**Proteins in the conditioned medium of cultured mouse cells from an unfolded protein response study (rows 1–252 of 504)**

Medium from mouse cell cultures was collected and its proteins were identified to see what the cells release under conditions linked to the unfolded protein response. This response is triggered by misfolded proteins in the endoplasmic reticulum. It involves chaperones such as the protein disulfide isomerases, which the study proposes as markers of tau-driven pathology in Alzheimer's disease. Material from all conditions of four experiments was pooled.

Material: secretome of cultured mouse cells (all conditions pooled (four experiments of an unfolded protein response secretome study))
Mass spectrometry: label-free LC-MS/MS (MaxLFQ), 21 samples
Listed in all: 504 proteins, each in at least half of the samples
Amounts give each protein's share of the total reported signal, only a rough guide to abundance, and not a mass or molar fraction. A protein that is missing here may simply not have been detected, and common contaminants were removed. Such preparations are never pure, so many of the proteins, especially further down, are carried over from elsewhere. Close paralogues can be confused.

| Symbol | Share (ppm) |
| --- | --- |
| Ywhae | 66000 |
| Hspa8 | 58000 |
| Tuba1a/Tuba3a | 42000 |
| Ywhaz | 41000 |
| Ckb | 31000 |
| Actg1/Actb | 26000 |
| Pkm | 25000 |
| Dpysl2 | 24000 |
| Mdh1 | 20000 |
| Hsp90aa1 | 17000 |
| Ywhag | 17000 |
| Vcp | 17000 |
| Got1 | 16000 |
| Gdi1 | 15000 |
| Eno1 | 15000 |
| Ldhb | 15000 |
| Tubb3 | 14000 |
| Ldha | 12000 |
| Nme2 | 12000 |
| Dpysl3 | 11000 |
| Gpi | 11000 |
| Mdh2 | 10000 |
| Sptan1 | 10000 |
| Hsp90ab1 | 9200 |
| Eno2 | 8800 |
| Sod1 | 8700 |
| Prdx2 | 8100 |
| Aldoa | 7900 |
| H4c1 | 7400 |
| Hspa4 | 7200 |
| Ywhah | 7100 |
| Crmp1 | 6900 |
| Tubb2b | 6800 |
| Pgk1 | 6800 |
| Hspa5 | 6800 |
| Gda | 6000 |
| Got2 | 5800 |
| Tkt | 5800 |
| Pgam1 | 5500 |
| Npepps | 5500 |
| Uchl1 | 5300 |
| Psmb5 | 5100 |
| Tpi1 | 5000 |
| Pebp1 | 4900 |
| Hist1h2bp/H2bc12/H2bc4/… | 4700 |
| Tpm3 | 4700 |
| Psma7 | 4600 |
| Tubb5 | 4500 |
| Oxct1 | 4400 |
| Calr | 4200 |
| Dpysl5 | 4200 |
| Uba1 | 4200 |
| Hspd1 | 3700 |
| Cct3 | 3700 |
| Psma6 | 3600 |
| Wdr1 | 3500 |
| Psmb1 | 3400 |
| H2ac12/H2aj/H2ac15/… | 3300 |
| Arhgdia | 3200 |
| Gstm1 | 3000 |
| Psma3 | 3000 |
| Aco2 | 2900 |
| Psma1 | 2900 |
| Psma5 | 2900 |
| Pdia3 | 2800 |
| Acot7 | 2800 |
| Ywhaq | 2800 |
| Sptbn1 | 2700 |
| Atp6v1a | 2700 |
| Gdi2 | 2700 |
| Cfl1 | 2600 |
| Cltc | 2600 |
| Arpc4 | 2500 |
| Ywhab | 2500 |
| Psmb6 | 2400 |
| Prdx1 | 2400 |
| Fh | 2300 |
| Actn4 | 2300 |
| Eef1a2 | 2300 |
| Eif4a2 | 2200 |
| Thop1 | 2200 |
| Prdx6 | 2200 |
| Fdps | 2200 |
| Nrcam | 2200 |
| Calm1 | 2100 |
| Eef1g | 2100 |
| Set | 2100 |
| Ppp2r1a | 2100 |
| Ddb1 | 2000 |
| Glud1 | 2000 |
| Otub1 | 2000 |
| Pdxk | 1900 |
| Dpysl4 | 1900 |
| Ncam1 | 1900 |
| Psmb4 | 1800 |
| Ppia | 1800 |
| Psma2 | 1700 |
| Atp6v1b2 | 1700 |
| Map2 | 1700 |
| Psat1 | 1700 |
| Psmb3 | 1700 |
| Map1b | 1600 |
| Akr1a1 | 1600 |
| Uba52/Rps27a/Ubb | 1500 |
| Psma4 | 1500 |
| Ppp3cb | 1500 |
| Atp5f1b | 1500 |
| Cs | 1500 |
| Eef2 | 1500 |
| Ddah1 | 1400 |
| Scrn1 | 1400 |
| Aldoc | 1400 |
| Dld | 1400 |
| Stxbp1 | 1400 |
| Fabp7 | 1300 |
| Hmgcs1 | 1300 |
| Blmh | 1300 |
| Gapdh | 1300 |
| Rpsa | 1300 |
| Dpp3 | 1300 |
| Apoe | 1200 |
| Ap2b1 | 1200 |
| Cct8 | 1200 |
| Hprt1 | 1200 |
| Cct6a | 1200 |
| Arpc2 | 1100 |
| Oat | 1100 |
| Idh1 | 1100 |
| Actr2 | 1100 |
| Cct2 | 1000 |
| Ncl | 1000 |
| Ppp3ca | 1000 |
| Eif2s1 | 1000 |
| Taldo1 | 1000 |
| Prep | 990 |
| P4hb | 990 |
| Eef1b | 970 |
| Vim | 970 |
| Gap43 | 970 |
| Acat2 | 940 |
| Nrxn1 | 940 |
| Bcat1 | 930 |
| Sod2 | 910 |
| Ppp1r7 | 900 |
| Fscn1 | 900 |
| Acly | 890 |
| Hars1 | 870 |
| Caprin1 | 860 |
| Eef1a1 | 850 |
| Ctsd | 850 |
| Uchl3/Uchl4 | 850 |
| Ftl1 | 840 |
| Kpnb1 | 830 |
| Cct5 | 820 |
| Prdx4 | 810 |
| Tcp1 | 800 |
| Chl1 | 800 |
| Prkar2b | 800 |
| Gsr | 780 |
| Txnrd1 | 770 |
| Kars1 | 770 |
| L1cam | 770 |
| Capza2 | 770 |
| Arpc1a | 770 |
| Rack1 | 760 |
| Yars1 | 750 |
| Gns | 750 |
| Cct7 | 750 |
| Cndp2 | 740 |
| App | 730 |
| Pdxp | 720 |
| Ide | 710 |
| Ddx39b | 710 |
| Psmb2 | 700 |
| Cap1 | 700 |
| Pygb | 690 |
| Qdpr | 690 |
| Tsn | 680 |
| Rps16 | 680 |
| Dnpep | 670 |
| Psmb7 | 670 |
| Pld3 | 660 |
| Glod4 | 660 |
| Stmn1 | 660 |
| Plcb1 | 660 |
| Dars1 | 660 |
| Ugp2 | 650 |
| Tsnax | 640 |
| Abat | 620 |
| Rbbp4 | 620 |
| Ahcy | 620 |
| Usp5 | 610 |
| Aldh1l1 | 610 |
| Tpt1 | 610 |
| Tubb4b | 600 |
| Cse1l | 600 |
| Gnao1 | 600 |
| Pgm1 | 570 |
| Lta4h | 560 |
| Cct4 | 560 |
| Purb | 550 |
| Cand1 | 550 |
| Snap91 | 540 |
| Mif | 530 |
| Hsph1 | 520 |
| Rab6a | 520 |
| Pcdh1 | 520 |
| Prepl | 520 |
| Rps20 | 520 |
| Pfn2 | 520 |
| Hk1 | 510 |
| Pafah1b1 | 510 |
| Dnm1 | 500 |
| Nap1l4 | 500 |
| Ube2n | 500 |
| Ap1m1 | 490 |
| Bpnt1 | 490 |
| Pdia4 | 490 |
| Ap2m1 | 490 |
| Impa1 | 490 |
| Xpnpep1 | 490 |
| Pitpna | 490 |
| Atp6v1e1 | 480 |
| Anp32a | 480 |
| Ap2a2 | 480 |
| Usp14 | 460 |
| Ybx1 | 460 |
| Basp1 | 460 |
| Pabpc1 | 460 |
| Actr3 | 450 |
| Rps3 | 450 |
| Pgd | 450 |
| Vps35 | 450 |
| Cpe | 450 |
| Prmt1 | 440 |
| Ganab | 440 |
| Neo1 | 440 |
| Dclk1 | 430 |
| Lamp1 | 430 |
| Ran | 430 |
| Asrgl1 | 420 |
| Gsta4 | 420 |
| Hnrnpab | 420 |
| Sptbn2 | 410 |
| Cyrib | 410 |
| Naxe | 410 |
| Hmgb1 | 410 |
| Arpc5 | 410 |
| G3bp1 | 400 |
| Mapk1 | 400 |
| Pgls | 400 |
| Hsp90b1 | 390 |

Abundant cytosolic proteins lead the list, including 14-3-3 isoforms, Hsc70, tubulins and glycolytic enzymes, together with neuronal markers such as beta-III tubulin, gamma-enolase, UCHL1 and several dihydropyrimidinase-related proteins. Much of this material probably comes from cells that died or leaked rather than from classical secretion. The endoplasmic reticulum chaperones BiP and calreticulin are also detected.